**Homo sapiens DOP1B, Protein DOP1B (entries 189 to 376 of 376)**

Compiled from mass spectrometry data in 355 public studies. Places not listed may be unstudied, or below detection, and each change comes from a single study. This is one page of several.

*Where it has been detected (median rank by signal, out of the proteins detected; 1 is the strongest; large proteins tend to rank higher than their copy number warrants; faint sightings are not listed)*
  iPSC-derived neurons [#4600 of 8200 (2 studies, 4500 to 4800)]
  NB4 cells [#4000 of 6000 (1 study)]
  HAP1 cells [#4500 of 7600 (5 studies, 2500 to 5900)]
  glioblastoma cells [#4800 of 8700 (2 studies, 4600 to 5000)]
  jejunal mucosa [#4100 of 6400 (1 study)]
  CD34+ hematopoietic stem/progenitor cells [#4300 of 7000 (1 study)]
  peripheral blood leukemia cells [#3900 of 5600 (1 study)]
  glioma stem cells [#4800 of 8500 (2 studies, 4100 to 5600)]
  iPSC-derived astrocytes [#4300 of 6900 (3 studies, 4100 to 4400)]
  Mono-Mac-6 cells [#4100 of 6000 (1 study)]
  tumor [#4200 of 6200 (1 study)]
  HFFF2 cells (Homo sapiens with Human betaherpesvirus 5) [#4400 of 6800 (1 study)]
  synovial membrane [#4400 of 7000 (1 study)]
  1BR3-hTERT cells [#4600 of 7400 (1 study)]
  cervical squamous cell carcinoma cells [#4300 of 6300 (1 study)]
  SK-MEL-28 cells [#5600 of 11000 (1 study)]
  liver metastasis [#4500 of 7000 (1 study)]
  jejunal enterocytes [#4200 of 6200 (1 study)]
  RC-K8 cells [#4800 of 7800 (1 study)]
  Flp-In T-REx 293 cells [#4900 of 8300 (1 study)]
  IMR-90 cells [#4700 of 7500 (1 study)]
  proximal tubular epithelial cells [#4400 of 6400 (1 study)]
  KM12C cells [#4500 of 6800 (1 study)]
  exocrine pancreas [#4500 of 6700 (1 study)]
  T-ALL cells [#4800 of 7500 (1 study)]
  U2OS cells [#5200 of 8700 (1 study)]
  SW480 cells [#5100 of 8200 (4 studies, 3200 to 5900)]
  SW620 cells [#4800 of 7300 (2 studies, 4400 to 5200)]
  Ewing sarcoma cells [#4800 of 7300 (1 study)]
  H441 cells [#5000 of 7700 (2 studies, 4900 to 5000)]
  KM12SM cells [#4600 of 6700 (1 study)]
  iPSC-derived neuronal cells [#5000 of 7600 (1 study)]
  MCF10A cells [#4900 of 7400 (3 studies, 2100 to 5500)]
  osteosarcoma cells [#4800 of 7100 (1 study)]
  A549 cells (Homo sapiens with Influenza A virus) [#5500 of 8800 (2 studies, 5100 to 5800)]
  iPSC-derived dopaminergic neurons [#5500 of 8800 (1 study)]
  A375 cells [#5600 of 9000 (1 study)]
  embryoid bodies [#5100 of 7200 (1 study)]
  BLM cells [#5200 of 7700 (1 study)]
  HMy2.C1R cells [#5300 of 7700 (1 study)]
  Merkel cell carcinoma xenograft tumor (Homo sapiens with Mus musculus) [#6200 of 11000 (1 study)]
  head and neck squamous cell carcinoma tumor [#5800 of 9200 (1 study)]
  SNU-C5 cells [#5400 of 8000 (1 study)]
  SNU-C5 cells (Homo sapiens with Escherichia coli) [#5900 of 9100 (1 study)]
  T-REx-293 cells [#6000 of 8900 (1 study)]

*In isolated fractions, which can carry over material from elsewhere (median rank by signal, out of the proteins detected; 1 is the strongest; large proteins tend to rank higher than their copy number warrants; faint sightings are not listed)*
  seminal plasma, extracellular vesicles [#86 of 2200 (1 study)]
  HepG2 cells, mitochondria [#230 of 1700 (1 study)]
  amniotic fluid, extracellular vesicles [#1000 of 3400 (1 study)]

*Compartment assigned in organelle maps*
  nucleus (UniProt gives early endosome membrane and Golgi) [U2OS cells]
  cytosol (UniProt gives early endosome membrane and Golgi) [HEK293 cells]

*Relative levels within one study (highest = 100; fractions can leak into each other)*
  kidney cancer cell lines 100, breast cancer cell lines 77, prostate cancer cell lines 77, pleura cancer cell lines 67, down to autonomic ganglia cancer cell lines 34
  SK-BR-3 cells 100, LCC2 cells 89, BT-549 cells 68, HCC1187 cells 67, down to HCC1569 cells 33
  HCC1419 cells 100, T47D cells 38, MCF7 cells 34, HCC1143 cells 27, down to SUM149PT cells 20
  SUM185PE cells 100, BT-549 cells 56, MDA-MB-468 cells 48, MDA-MB-453 cells 47, down to HCC1937 cells 21
  foreskin fibroblasts 100, embryoid bodies 46, induced pluripotent stem cells 39
  embryoid bodies 100, foreskin fibroblasts 66, embryonic stem cells 50
  U-937 cells 100, OCI-AML2 cells 58, SKM-1 cells 49, PLB-985 cells 33, down to HEL92.1.7 cells 5
  TT cells 100, COR-L24 cells 61, KYSE-270 cells 1, SU.86.86 cells 1
  RPE1 cells 100, HEK293T cells 36, HCT116 cells 33, U2OS cells 20
  MCF7 cells 100, BLM cells 41, Jurkat cells 38, A431 cells 34, down to LPS141 cells 14
  GAMG cells 100, MCF7 cells 95, Jurkat cells 70, HEK293 cells 16, down to RKO cells 4
  NOMO-1 cells 100, MOLM-16 cells 36, K562 cells 18

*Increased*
  triple-negative breast tumor vs matched adjacent non-tumor tissue — surgically resected breast tissue from patients with triple-negative breast cancer — 3.4× (n=9)
  20 µM E2 vs untreated — human BT474 breast cancer cells — 1.8× (n=4)
  SARS-CoV-2 infection (24 h) vs mock — human Calu-3 cells — 1.4× (n=3)
  cortical organoids (IDMA medium) vs undifferentiated iPSCs — 10-week cortical organoids differentiated from human induced pluripotent stem cells vs human induced pluripotent stem cells (UCLiOO017-A-1 line) — 8× (n=3)
  cortical organoids (BrainPhys medium) vs undifferentiated iPSCs — 10-week cortical organoids differentiated from human induced pluripotent stem cells vs human induced pluripotent stem cells (UCLiOO017-A-1 line) — 9× (n=3)
  14 days of differentiation (PBS) vs undifferentiated — human neural stem cells differentiated in culture for 14 days vs human neural stem cells in culture — quantified only in PBS (n=3)
  embryoid body differentiation vs undifferentiated stem cells — embryoid bodies differentiated from human HS980 embryonic stem cells vs human HS980 embryonic stem cells — 2× (n=3)
  doxycycline-induced EWSR1-FLI1 knockdown vs untreated — human EW-7 Ewing sarcoma cells with doxycycline-inducible EWSR1-FLI1 shRNA — 3.9× (n=3)
  chronic heat stress 39 °C for 4 days vs 37 °C, Hsp90β knockout — human HEK293T cells — 1.6× (n=3)
  NDUFB10 knockout vs wild type — human HEK293T cells — 2.4× (n=3)
  PHD2 and GSTP1 double knockout vs control — human HT29 colorectal cancer cells — 1.5× (n=3)
  Ngn2-induced neurons (18 days) vs hiPSCs — human hiPSC-derived Ngn2-induced neurons vs human hiPSCs — 2.9× (n=2)
  day 2 vs day 0 of neuronal differentiation — H9 human embryonic stem cells differentiating into induced neurons by NGN2 induction — 1.7× (n=2)
  day 4 vs day 0 of neuronal differentiation — H9 human embryonic stem cells differentiating into induced neurons by NGN2 induction — 2.4× (n=2)
  day 6 vs day 0 of neuronal differentiation — H9 human embryonic stem cells differentiating into induced neurons by NGN2 induction — 3× (n=2)
  day 8 vs day 0 of neuronal differentiation — H9 human embryonic stem cells differentiating into induced neurons by NGN2 induction — 3.2× (n=2); this study has 2 more such comparisons
  day 7 of neuronal induction vs undifferentiated iPSCs — human iPSC-derived cells carrying doxycycline-inducible NGN2, cultured feeder-free — 3.3× (n=3)
  day 14 of neuronal induction vs undifferentiated iPSCs — human iPSC-derived cells carrying doxycycline-inducible NGN2, cultured feeder-free — 2.8× (n=3)
  day 17 of differentiation vs day 0 — human induced pluripotent stem cells differentiated into keratinocytes in culture — 2.8× (n=5)
  day 3 of neuronal differentiation vs undifferentiated iPSCs — human KOLF2.1J iPSCs differentiated into neurons in culture — 3.1× (n=5)
  day 7 of neuronal differentiation vs undifferentiated iPSCs — human KOLF2.1J iPSCs differentiated into neurons in culture — 3.9× (n=5)
  day 10 of neuronal differentiation vs undifferentiated iPSCs — human KOLF2.1J iPSCs differentiated into neurons in culture — 3.6× (n=5)
  day 14 of neuronal differentiation vs undifferentiated iPSCs — human KOLF2.1J iPSCs differentiated into neurons in culture — 3.2× (n=5); this study has 2 more such comparisons
  day 21 of differentiation vs day 0 iPSCs — human Ff-I01 iPSCs differentiated into hepatocyte-like cells in 2D culture — 2.6× (n=3)
  hepatocellular carcinoma tumor vs adjacent non-tumor tissue — liver tissue from patients with hepatocellular carcinoma — 3× (n=124)
  STARD7 shRNA knockdown vs control shRNA — human MCF7 breast cancer cells — 1.7× (n=3)
  long-term estrogen-deprived (LTED) vs parental, both serum-starved and unstimulated — human MCF7 breast cancer cells — 2.7× (n=3)
  long-term estrogen-deprived (LTED) cells in their own estrogen-free medium vs parental cells in normal medium — human MCF7 breast cancer cells — 3.9× (n=3)
  tamoxifen-resistant (TAMR) cells with 4-hydroxytamoxifen vs parental cells in normal medium — human MCF7 breast cancer cells — 1.8× (n=3)
  long-term estrogen deprivation vs parental regular medium — human MCF7 breast cancer cells — 3.6× (n=3)
  hydroxychloroquine vs water control — human MIA PaCa-2 pancreatic cancer cells — quantified only in HCQ (n=3)
  100 nM crenolanib vs DMSO control — extracellular vesicles secreted by human MOLM-14 acute myeloid leukemia cells — 1.4× (n=3)
  10 nM crenolanib plus 50 nM HPI-1 vs DMSO control — extracellular vesicles secreted by human MOLM-14 acute myeloid leukemia cells — 1.4× (n=3)
  CAF-induced MDSC vs immature dendritic cells — monocyte-derived myeloid cells from healthy human blood donors — 3.1× (n=3)
  RMC-7977 (168 h) vs DMSO — human PANC-1 pancreatic cancer cells — 1.6× (n=3)
  PC3 prostate cancer cells vs benign RWPE-1 cells, both in MEM — human PC3 prostate cancer cells vs human RWPE-1 benign prostate epithelial cells — 3.9× (n=3)
  doxycycline-induced EWSR1-FLI1 knockdown vs untreated — human RD-ES Ewing sarcoma cells with doxycycline-inducible EWSR1-FLI1 shRNA — 1.7× (n=3)
  day 8 vs day 0 of neuronal induction, 2D culture — human ReNcell neural stem cells differentiated into neurons — 1.4× (n=2)
  day 18 vs day 0 of neuronal induction, 2D culture — human ReNcell neural stem cells differentiated into neurons — 1.5× (n=2)
  day 8 vs day 0 of neuronal induction, 3D culture — human ReNcell neural stem cells differentiated into neurons — 1.3× (n=2)
  48 h after enzymatic dissociation vs undissociated monolayer — human induced pluripotent stem cell-derived retinal pigment epithelium monolayers — 1.7× (n=3)
  differentiated vs undifferentiated, wild type — human SH-SY5Y neuroblastoma cells — 2× (n=3)
  FT671 vs DMSO, undifferentiated — human SH-SY5Y neuroblastoma cells — 2.8× (n=3)
  MZ1-resistant vs parental — human SUM159 breast cancer cells — 11× (n=4)
  day 60 vs day 40 — intact dorsal forebrain-enriched telencephalic organoids grown from human H9 embryonic stem cells — 1.3× (n=3)
  PMA-differentiated M0 macrophages vs undifferentiated THP-1 monocytes — PMA-differentiated human THP-1 macrophages vs human THP-1 cells — 1.9× (n=3)
  2% DMSO vs N2B27 medium without DMSO — human naive pluripotent stem cells differentiated in 2D culture toward trophectoderm — 2.1×

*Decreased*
  22Rv1 prostate cancer cells vs benign RWPE-1 cells, both in MEM — human 22Rv1 prostate cancer cells vs human RWPE-1 benign prostate epithelial cells — quantified only in RWPE-1 MEM (n=3)
  HIV-1 and SARS-CoV-2 co-infection vs mock — primary human brain astrocytes cultured from healthy cortical tissue — 1.3× (n=3)
  EBV infection (2 days) vs uninfected — primary B cells isolated from human peripheral blood and cultured — 1.6× (n=3)
  EBV infection (4 days) vs uninfected — primary B cells isolated from human peripheral blood and cultured — 2× (n=3)
  EBV infection (7 days) vs uninfected — primary B cells isolated from human peripheral blood and cultured — 2.9× (n=3)
  EBV infection (14 days) vs uninfected — primary B cells isolated from human peripheral blood and cultured — 4.5× (n=3)
  EBV infection (28 days) vs uninfected — primary B cells isolated from human peripheral blood and cultured — 6.2× (n=3)
  colon tumour vs non-tumour mucosa — extracellular vesicles isolated from the interstitium of human colon tissue — 1.6× (n=10)
  primary colorectal cancer tumour vs normal colon tissue — formalin-fixed paraffin-embedded tissue from colorectal cancer patients — 1.9× (n=16)
  colorectal cancer tumor vs adjacent normal tissue — colon tissue from colorectal cancer patients — 1.5× (n=45)
  colorectal cancer vs adenoma — colorectal carcinoma tissue vs colorectal adenoma tissue — 1.7× (n=30)
  colorectal adenocarcinoma vs matched benign colonic mucosa — colorectal adenocarcinoma tissue of colorectal cancer patients vs colonic mucosa of colorectal cancer patients — 4.3× (n=15)
  covalent PIN1 inhibitor CL41 vs DMSO — cultured human cells — 1.3× (n=2)
  TGFB1 (10 ng/mL, 48 h) vs untreated — human HCCLM3 hepatocellular carcinoma cells — 1.8× (n=3)
  BRG1 knockout after 8 months vs early time point — human HCT116 colorectal cancer cells — 1.4× (n=2)
  HNF4A DNA-binding domain deletion vs wild type, at day 9 — hepatic progenitor cells (day 9 of differentiation) derived from human embryonic stem cells — quantified only in Day 9 WT (n=4)
  HNF4A DNA-binding domain deletion vs wild type, at day 16 — immature hepatocytes (day 16 of differentiation) derived from human embryonic stem cells — 1.6× (n=4)
  Inflachromene (5 days) vs untreated — proliferative early-passage human IMR90 lung fibroblasts — 1.9× (n=3)
  DMAG-17 (3 days) vs untreated — proliferative early-passage human IMR90 lung fibroblasts — 3× (n=3)
  serum starvation (0.01% FBS, 1 day) vs complete medium — proliferative early-passage human IMR90 lung fibroblasts — 1.6× (n=3)
  iPSC 201B7 vs parental dermal fibroblasts — human induced pluripotent stem cells 201B7 vs human dermal fibroblasts HDF1388 in culture — 2.1× (n=3)
  JC polyomavirus infection (day 14) vs mock infection — small extracellular vesicles from the supernatant of human iPSC-derived astrocytes — 1.7× (n=4)
  JC polyomavirus infection (day 21) vs mock infection — small extracellular vesicles from the supernatant of human iPSC-derived astrocytes — 1.7× (n=4)
  JC polyomavirus infection (day 28) vs mock infection — small extracellular vesicles from the supernatant of human iPSC-derived astrocytes — 2.3× (n=4)
  passage 0 vs day 17 of differentiation — human induced pluripotent stem cells differentiated into keratinocytes in culture — 1.5× (n=5)
  IFNγ plus LPS (48 h) vs untreated — macrophages differentiated from human induced pluripotent stem cells — 1.6× (n=3)
  IFNγ plus LPS vs IL-4 (48 h) — macrophages differentiated from human induced pluripotent stem cells — 2.1× (n=3)
  day 4 of differentiation vs day 0 iPSCs — human Ff-I01 iPSCs differentiated into hepatocyte-like cells in 2D culture — 2.8× (n=2)
  day 7 of differentiation vs day 0 iPSCs — human Ff-I01 iPSCs differentiated into hepatocyte-like cells in 2D culture — 3.2× (n=3)
  day 9 of differentiation vs day 0 iPSCs — human Ff-I01 iPSCs differentiated into hepatocyte-like cells in 2D culture — 1.5× (n=3)
  day 11 of differentiation vs day 0 iPSCs — human Ff-I01 iPSCs differentiated into hepatocyte-like cells in 2D culture — 1.5× (n=3)
  erdafitinib-resistant vs parental — human JMSU1 bladder cancer cells — 1.6× (n=3)
  stimulation (anti-CD3/CD28, IL-12, IL-18, 18 h) vs IL-2 only — IL-2 expanded human MAIT cells isolated from blood and cultured — 2.1× (n=4)
  palbociclib alone (enlarged) vs palbociclib plus Torin1 for 6 days — human RPE1 cells arrested in G1 with palbociclib — 1.5× (n=3)
  enlarged cells vs contact-inhibited cells, both in palbociclib for 6 days — human RPE1 cells arrested in G1 with palbociclib — 1.3× (n=3)
  10 µM TBBPA vs DMSO (8 days) — in vitro differentiated human SGBS adipocytes — 2.1× (n=4)
  10 µM TCBPA vs DMSO (8 days) — in vitro differentiated human SGBS adipocytes — 1.6× (n=4)
  retinoic acid (7 days) vs vehicle — human SH-SY5Y neuroblastoma cells — quantified only in vehicle 7 d (n=3)
  reconditioning with whole blood vs decellularized — tissue-engineered human veins — 1.5× (n=15)

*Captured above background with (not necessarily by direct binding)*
  RPAP3 BioID vs EGFP BioID, with FBS — streptavidin pull-downs of BioID-labelled proteins from human Flp-In T-REx 293 cells — 2.3× (n=3)
  E326K GCase pull-down vs empty vector control — anti-FLAG pull-downs from human Flp-In T-REx HEK293 cells inducibly expressing V5-FLAG-tagged GCase or empty vector — 6.2× (n=2)
  L444P GCase pull-down vs empty vector control — anti-FLAG pull-downs from human Flp-In T-REx HEK293 cells inducibly expressing V5-FLAG-tagged GCase or empty vector — 5.8× (n=2)
  EV RNA-tagged pull-down vs control, 3 h co-incubation — RNA-binding protein pull-downs from human Jurkat T cells co-incubated with EVs from RBE cells — 4.1× (n=3)
  EV RNA-tagged pull-down vs control, 5 h co-incubation — RNA-binding protein pull-downs from human Jurkat T cells co-incubated with EVs from RBE cells — 6.4× (n=3)
  Flag-UBL3 pull-down vs Flag empty vector — anti-FLAG pull-downs from human MDA-MB-231 cells — quantified only in Flag-UBL3 (n=3)
  APEX2-ULK1-K46I vs APEX2 alone, both tethered to mitochondria — APEX2 proximity-labelling streptavidin pull-downs from human U2OS Flp-In T-REx cells expressing mitochondria-anchored FRB-FIS1 — 4× (n=3)

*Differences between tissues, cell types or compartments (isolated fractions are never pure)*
  nucleus vs cytosol, resting cells — Homo sapiens CD4+ T cells — 4.2× lower (n=3)
  membrane/organelle fraction vs cytosol, resting cells — Homo sapiens CD4+ T cells — 3.1× lower (n=3)
  FOXJ1-positive vs FOXJ1-negative epithelium — laser-microdissected epithelial cells from human fallopian tube lesions and high-grade serous carcinoma — 1.6× higher (n=25)
  fibroblasts vs iPSCs — Homo sapiens — 2.3× higher (n=3)
  foreskin fibroblasts vs HS980 embryonic stem cells — Homo sapiens — 1.3× higher (n=3)
  nuclear fraction vs cytoplasmic fraction — Homo sapiens HEK293F cells — quantified only in cytoplasm input (n=4)
  islets vs exocrine tissue, non-pregnant — Homo sapiens — 2.3× higher (n=6)

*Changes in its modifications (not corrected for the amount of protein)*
  S1169 phosphorylation (Q9Y3R5): 10% serum (10 min) vs untreated — human BT-474 cells — 3.3× lower (n=4)
  S1169 phosphorylation (Q9Y3R5): 10% serum (10 min) vs untreated — human DLD-1 cells — 3.1× lower (n=4)
  S1169 phosphorylation (Q9Y3R5): 10% serum (10 min) vs untreated — human HaCaT cells — 1.8× lower (n=4)
  S2236 phosphorylation (Q9Y3R5): DYRK1B-SFB overexpression (doxycycline, 36 h) vs DYRK1B control line — human RPE1 epithelial cells — 12× lower (n=2)
  S556 phosphorylation (Q9Y3R5): 10 µM L41 (72 h) vs untreated — human U251 glioblastoma cells — 2.3× lower (n=4)
  S597 phosphorylation (Q9Y3R5): vvDD-IL2 vaccinia virus infection vs mock — human PANC-1 pancreatic carcinoma cells — 1.4× higher (n=4)
  S610 phosphorylation (Q9Y3R5): Salmonella infection (30 min) vs uninfected — human HCT116 cells — 2.1× higher (n=3)
  S610 phosphorylation (Q9Y3R5): Salmonella infection for 2 h vs 30 min — human HCT116 cells — 2.8× lower (n=3)
  S650 phosphorylation (Q9Y3R5): MRTX1257 (24 h) vs DMSO — human MIA PaCa-2 pancreatic cancer cells — 1.7× higher (n=4)
  S650 phosphorylation (Q9Y3R5): copanlisib (24 h) vs vehicle control (24 h) — human pancreatic ductal adenocarcinoma cells — 2.8× higher (n=3)
  S650 phosphorylation (Q9Y3R5): copanlisib plus subasumstat (24 h) vs vehicle control (24 h) — human pancreatic ductal adenocarcinoma cells — 2.4× higher (n=3)
  S681 phosphorylation (Q9Y3R5): 10% serum (10 min) vs untreated — human HaCaT cells — 5.4× higher (n=4)
  S681 phosphorylation (Q9Y3R5): 10% serum (10 min) vs untreated — human MIA PaCa-2 cells — 4× higher (n=4)
  S705 phosphorylation (Q9Y3R5): vvDD-IL2 vaccinia virus infection vs mock — human PANC-1 pancreatic carcinoma cells — 1.9× lower (n=4)
  S714 phosphorylation (Q9Y3R5): MRTX1257 (24 h) vs DMSO — human NCI-H358 lung cancer cells — 2.1× higher (n=4)
  S714 phosphorylation (Q9Y3R5): DYRK1A(WT)-SFB overexpression vs parental — human RPE-1 retinal pigment epithelial cells — 1.3× higher (n=4)
  S714 phosphorylation (Q9Y3R5): kinase-dead DYRK1A(K188R)-SFB vs wild-type DYRK1A-SFB overexpression — human RPE-1 retinal pigment epithelial cells — 1.5× lower (n=4)
  S717 phosphorylation (Q9Y3R5): 30 min anti-IgM stimulation vs unstimulated, both with DMSO solvent — human BL-2 Burkitt lymphoma cells — 1.4× higher (n=2)
  S720 phosphorylation (Q9Y3R5): vvDD-IL2 vaccinia virus infection vs mock — human PANC-1 pancreatic carcinoma cells — 1.3× lower (n=4)
  S721 phosphorylation (Q9Y3R5): 30 min anti-IgM stimulation vs unstimulated, both with DMSO solvent — human BL-2 Burkitt lymphoma cells — 1.6× higher (n=2)
  S721 phosphorylation (Q9Y3R5): monkeypox virus infection (24 h) vs mock — human foreskin fibroblast HFF-1 cells — quantified only in mock 24 h (n=5)
  S721 phosphorylation (Q9Y3R5): DYRK1B-SFB overexpression (doxycycline, 36 h) vs DYRK1B control line — human RPE1 epithelial cells — 1.6× lower (n=2)
  T165 phosphorylation (Q9Y3R5): 2 µM rosiglitazone vs solvent control — differentiated human SGBS adipocytes at day 12 — 10× higher (n=4)
  T165 phosphorylation (Q9Y3R5): differentiated adipocytes (solvent) vs preadipocytes — differentiated human SGBS adipocytes at day 12 vs human SGBS preadipocytes — quantified only in solvent (n=4)
  T2267 phosphorylation (Q9Y3R5): 10% serum (10 min) vs untreated — human MIA PaCa-2 cells — 29× higher (n=4)
  Y1092 phosphotyrosine (Q9Y3R5): ETC-159 (56 h) vs vehicle — orthotopic xenograft tumours of human HPAF-II pancreatic cancer cells in NSG mice — quantified only in vehicle (n=5)